## Vitronectin (VTN) in Homo sapiens (entries 1 to 209 of 419)

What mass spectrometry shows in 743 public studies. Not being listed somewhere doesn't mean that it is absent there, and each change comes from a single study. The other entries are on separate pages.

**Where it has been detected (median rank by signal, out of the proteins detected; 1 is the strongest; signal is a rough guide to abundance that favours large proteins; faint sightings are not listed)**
- aortic valve; no. 13 of 3800 (1 study)
- lens capsule; no. 10 of 680 (2 studies, 4 to 15)
- anterior lens capsule; no. 36 of 5500 (1 study)
- liver metastasis; no. 41 of 7000 (1 study)
- femoral artery; no. 32 of 3600 (1 study)
- intervertebral disc (Homo sapiens with Mycobacterium tuberculosis); no. 24 of 1400 (1 study)
- skull; no. 42 of 4200 (2 studies, 19 to 66)
- carotid artery; no. 23 of 1200 (2 studies, 6 to 40)
- drain fluid; no. 33 of 1500 (1 study)
- trigeminal ganglion; no. 42 of 2300 (1 study)
- dentin; no. 10 of 120 (1 study)
- gastric tumor tissue immune cells; no. 38 of 1600 (1 study)
- arterial media; no. 27 of 670 (1 study)
- amniotic fluid cells; no. 44 of 1800 (3 studies, 27 to 95)
- follicular fluid; no. 26 of 590 (2 studies, 20 to 33)
- skull bone marrow; no. 74 of 4300 (1 study)
- intervertebral disc; no. 31 of 750 (2 studies, 25 to 37)
- surgical drain fluid; no. 50 of 1700 (1 study)
- hepatocyte spheroids; no. 70 of 3200 (3 studies, 28 to 110)
- kidney perfusate; no. 22 of 310 (1 study)
- thoracic aorta; no. 110 of 6800 (1 study)
- dermis; no. 63 of 2300 (3 studies, 42 to 1200)
- gastric tumor stroma; no. 53 of 1500 (1 study)
- olfactory mucosa; no. 79 of 3300 (1 study)
- metastatic pancreatic ductal adenocarcinoma tumor; no. 120 of 7000 (1 study)
- vertebral bone; no. 28 of 360 (1 study)
- occipital artery; no. 98 of 4200 (1 study)
- mural thrombus; no. 66 of 1700 (1 study)
- bile; no. 73 of 2000 (2 studies, 63 to 83)
- tooth dentine; no. 18 of 120 (1 study)
- abdominal aorta; no. 42 of 600 (1 study)
- right atrial appendage; no. 110 of 3900 (1 study)
- carotid atherosclerotic plaque; no. 96 of 3000 (2 studies, 10 to 180)
- glomeruli; no. 50 of 790 (5 studies, 40 to 240)
- bile duct; no. 95 of 2800 (2 studies, 71 to 120)
- blood serum; no. 32 of 310 (37 studies, middle half 22 to 36)
- sonicate fluid; no. 80 of 1900 (2 studies, 27 to 130)
- spleen; no. 110 of 3200 (1 study)
- lung adenocarcinoma; no. 130 of 4800 (2 studies, 120 to 140)
- articular cartilage superficial zone; no. 21 of 120 (1 study)
- craniopharyngioma; no. 120 of 3600 (1 study)
- mitral valve; no. 85 of 1900 (2 studies, 48 to 120)
- blood plasma; no. 36 of 310 (81 studies, middle half 29 to 45)
- inner limiting membrane; no. 56 of 670 (1 study)
- epiretinal membrane; no. 75 of 1200 (1 study)
- synovial fluid; no. 40 of 310 (3 studies, 31 to 50)
- infected red blood cells (Plasmodium falciparum with Homo sapiens); no. 100 of 1900 (1 study)
- intermediate monocytes; no. 150 of 4100 (1 study)
- ovarian carcinoma; no. 160 of 4400 (1 study)
- temporal artery; no. 160 of 4200 (1 study)
- cerebrospinal fluid; no. 65 of 680 (34 studies, middle half 56 to 90)
- vitreous humor; no. 61 of 600 (4 studies, 38 to 100)
- lung tumor; no. 180 of 4700 (5 studies, 140 to 1100)
- articular cartilage; no. 65 of 630 (3 studies, 40 to 160)
- pleura; no. 200 of 5500 (1 study)
- blood plasma (Homo sapiens with Severe acute respiratory syndrome coronavirus 2); no. 45 of 290 (1 study)
- palmar fascia; no. 34 of 160 (1 study)
- melanoma tumor; no. 140 of 2700 (1 study)
- urinary bladder; no. 160 of 3100 (2 studies, 150 to 170)
- liver spheroids; no. 170 of 3700 (2 studies, 140 to 200)
- infrarenal aorta; no. 140 of 2300 (1 study)
- wound fluid; no. 80 of 750 (1 study)
- medulloblastoma tumor; no. 270 of 8300 (1 study)
- adrenal gland; no. 240 of 6300 (3 studies, 180 to 300)
- nasal secretions; no. 110 of 1400 (1 study)
- gingival crevicular fluid (Homo sapiens with microbial community); no. 150 of 2500 (1 study)
- blood; no. 94 of 950 (3 studies, 44 to 100)
- alveoli; no. 120 of 1400 (1 study)
- exhaled breath condensate (Homo sapiens with Mycobacterium tuberculosis); no. 49 of 240 (1 study)
- lung; no. 170 of 3100 (11 studies, middle half 150 to 200)
- coronary artery; no. 94 of 880 (1 study)
- breast; no. 150 of 2300 (6 studies, 55 to 350)
- breast milk; no. 69 of 460 (1 study)
- placental villi; no. 180 of 3200 (1 study)
- decidua; no. 140 of 1900 (1 study)
- dental pulp; no. 96 of 870 (1 study)
- bronchoalveolar lavage fluid; no. 140 of 1800 (5 studies, 84 to 290)
- pancreatic neuroendocrine neoplasm; no. 280 of 7000 (1 study)
- urine; no. 90 of 700 (16 studies, middle half 67 to 130)
- aqueous humor; no. 90 of 700 (7 studies, 47 to 130)
- interventricular septum; no. 250 of 5400 (1 study)
- lens; no. 110 of 980 (1 study)
- epithelium overlying fibroblastic foci; no. 180 of 2500 (1 study)
- cord blood plasma; no. 43 of 150 (1 study)
- platelet-rich fibrin; no. 48 of 180 (1 study)
- pelvis; no. 260 of 5400 (1 study)
- glomerulus; no. 140 of 1600 (6 studies, 21 to 220)
- dental calculus (microbial community with Homo sapiens); no. 34 of 90 (2 studies, 33 to 35)
- kidney tubules; no. 260 of 5000 (1 study)
- intracranial artery; no. 75 of 420 (1 study)
- thrombus; no. 150 of 1800 (2 studies, 71 to 240)
- lymph node perfusate; no. 140 of 1500 (1 study)
- medulloblastoma; no. 320 of 7700 (2 studies, 250 to 390)
- melanoma; no. 290 of 6100 (2 studies, 150 to 430)
- lymph node; no. 170 of 2000 (1 study)
- exhaled breath condensate; no. 62 of 270 (1 study)
- pancreatic tumor; no. 270 of 5100 (4 studies, 150 to 490)
- placental villi (Homo sapiens with Zika virus); no. 220 of 3200 (1 study)
- cartilage; no. 98 of 620 (1 study)
- outer annulus fibrosus; no. 150 of 1500 (1 study)
- kidney stone; no. 80 of 400 (1 study)
- seroma fluid; no. 59 of 210 (1 study)
- vertebra; no. 320 of 5700 (1 study)
- mature scar; no. 160 of 1400 (1 study)
- cerebrospinal fluid (Homo sapiens with Streptococcus pneumoniae); no. 55 of 160 (1 study)
- fibroblastic foci; no. 190 of 2000 (2 studies, 160 to 230)
- vertebral bone marrow; no. 120 of 760 (1 study)
- tonsil; no. 270 of 3600 (2 studies, 220 to 320)
- mammary gland; no. 140 of 950 (1 study)
- prostate; no. 230 of 2500 (5 studies, 160 to 1200)
- thyroid gland; no. 280 of 4000 (3 studies, 110 to 500)
- tubulointerstitium; no. 160 of 1300 (1 study)
- feces; no. 110 of 610 (1 study)
- rectal cancer; no. 300 of 4000 (1 study)
- gingival crevicular fluid; no. 140 of 880 (1 study)
- jaw bone; no. 67 of 190 (1 study)
- seminal vesicle; no. 210 of 1800 (1 study)
- colon goblet cells; no. 410 of 6800 (1 study)
- pancreatic tumor stroma; no. 220 of 1900 (1 study)
- ovarian tumor; no. 450 of 7300 (3 studies, 390 to 690)
- kidney; no. 270 of 2700 (10 studies, middle half 170 to 370)
- kidney cortex; no. 360 of 4600 (2 studies, 300 to 420)
- pancreatic stroma; no. 240 of 2000 (1 study)
- peripheral nerve; no. 110 of 450 (1 study)
- testis; no. 240 of 2000 (1 study)
- skin; no. 230 of 1800 (16 studies, middle half 180 to 310)
- sural nerve; no. 170 of 920 (1 study)
- synovial membrane; no. 470 of 7000 (1 study)
- bronchoalveolar lavage fluid (Homo sapiens with Severe acute respiratory syndrome coronavirus 2); no. 150 of 720 (1 study)
- uterine fluid; no. 280 of 2400 (1 study)
- oral squamous cell carcinoma; no. 390 of 4600 (1 study)
- glioblastoma; no. 260 of 2000 (4 studies, 72 to 530)
- paraganglioma; no. 350 of 3500 (1 study)
- metastatic tumor; no. 270 of 2100 (1 study)
- left atrial appendage; no. 280 of 2200 (1 study)
- left ventricle myocardium; no. 310 of 2700 (3 studies, 260 to 770)
- kidney tubulointerstitium; no. 500 of 6800 (1 study)
- head and neck squamous cell carcinoma tumor; no. 600 of 9200 (1 study)
- tear fluid; no. 310 of 2400 (7 studies, 99 to 430)
- left ventricle; no. 460 of 5000 (5 studies, 320 to 1000)
- amnion; no. 300 of 2100 (1 study)
- myocardium; no. 350 of 2800 (1 study)
- intestine; no. 320 of 2400 (2 studies, 170 to 470)
- thyroid; no. 290 of 1900 (3 studies, 170 to 360)
- ocular surface; no. 280 of 1600 (1 study)
- sputum; no. 260 of 1400 (4 studies, 100 to 410)
- ovary; no. 420 of 3600 (2 studies, 57 to 790)
- vertebra bone marrow; no. 520 of 5400 (1 study)
- colon submucosa/wall; no. 400 of 3000 (1 study)
- peritoneum; no. 130 of 320 (1 study)
- esophagus; no. 500 of 4600 (4 studies, 180 to 880)
- lung alveoli; no. 310 of 1700 (1 study)
- visceral adipose tissue; no. 360 of 2300 (3 studies, 340 to 420)
- placenta; no. 310 of 1600 (3 studies, 68 to 680)
- chorionic villi; no. 270 of 1100 (2 studies, 140 to 400)
- colon; no. 480 of 3500 (10 studies, middle half 290 to 600)
- oral squamous cell carcinoma tissue; no. 340 of 1700 (1 study)
- muscle-tendon tissue; no. 450 of 3000 (1 study)
- liver; no. 570 of 4700 (21 studies, middle half 400 to 800)
- cerebral thrombus; no. 190 of 530 (1 study)
- nasal mucosa; no. 420 of 2400 (2 studies, 260 to 580)
- vestibular schwannoma; no. 200 of 530 (1 study)
- heart; no. 420 of 2400 (6 studies, 1 to 1100)
- meninges; no. 450 of 2800 (2 studies, 11 to 900)
- uterosacral ligament; no. 260 of 870 (1 study)
- pelvis bone marrow; no. 640 of 5500 (1 study)
- feces (microbial community with Homo sapiens); no. 350 of 1600 (1 study)
- primary hepatocytes; no. 620 of 4900 (3 studies, 460 to 980)
- right atrium; no. 650 of 5200 (2 studies, 580 to 720)
- heart left ventricle; no. 500 of 3100 (5 studies, 360 to 680)
- subcutaneous adipose tissue; no. 500 of 3100 (4 studies, 360 to 1100)
- anus; no. 470 of 2600 (1 study)
- saliva; no. 260 of 790 (9 studies, middle half 180 to 280)
- chorionic villus; no. 250 of 680 (1 study)
- left atrium; no. 710 of 5300 (1 study)
- Burkitt lymphoma tumor; no. 680 of 4900 (1 study)
- colon mucosa; no. 610 of 3700 (4 studies, 530 to 830)
- saliva (microbial community with Homo sapiens); no. 360 of 1200 (2 studies, 190 to 530)
- gingiva; no. 390 of 1400 (1 study)
- platelets; no. 610 of 3300 (6 studies, 330 to 1000)
- naive T cells; no. 800 of 5400 (1 study)
- exocrine pancreas parenchyma; no. 540 of 2500 (1 study)
- appendix; no. 500 of 2000 (1 study)
- tear fluid and conjunctival cells; no. 370 of 1100 (1 study)
- breast tumor; no. 630 of 3100 (8 studies, middle half 140 to 820)
- HepaRG cells; no. 530 of 2100 (2 studies, 400 to 670)
- skin dermal-epidermal junction; no. 360 of 920 (1 study)
- dental plaque (microbial community with Homo sapiens); no. 620 of 2500 (1 study)
- tumor; no. 990 of 6200 (1 study)
- colorectal tumor; no. 810 of 4000 (5 studies, 290 to 1100)
- high-grade glioma; no. 760 of 3500 (2 studies, 230 to 1300)
- ileum; no. 820 of 3500 (1 study)
- red blood cells; no. 330 of 550 (3 studies, 320 to 380)
- adrenal medulla; no. 690 of 2400 (1 study)
- tumor interstitial fluid; no. 520 of 1400 (2 studies, 320 to 720)
- blood platelets; no. 720 of 2600 (4 studies, 660 to 2200)
- jejunal mucosa; no. 1100 of 6400 (1 study)
- semen; no. 510 of 1300 (2 studies, 180 to 850)
- exocrine pancreas; no. 1200 of 6700 (1 study)
- right ventricle myocardium; no. 800 of 2600 (1 study)
- meningioma; no. 620 of 1600 (2 studies, 400 to 840)
- pancreas; no. 800 of 2600 (7 studies, 96 to 1500)
- skeletal muscle; no. 780 of 2300 (14 studies, middle half 550 to 1200)
- upper respiratory tract swabs (Homo sapiens with Severe acute respiratory syndrome coronavirus 2); no. 580 of 1200 (1 study)
- iris; no. 870 of 2800 (1 study)
- hepatocytes; no. 1000 of 3500 (7 studies, 630 to 1500)
- dermal interstitial fluid; no. 600 of 1300 (1 study)
- brain; no. 1200 of 5100 (3 studies, 210 to 1600)
- colorectal adenoma; no. 1200 of 5200 (2 studies, 1000 to 1500)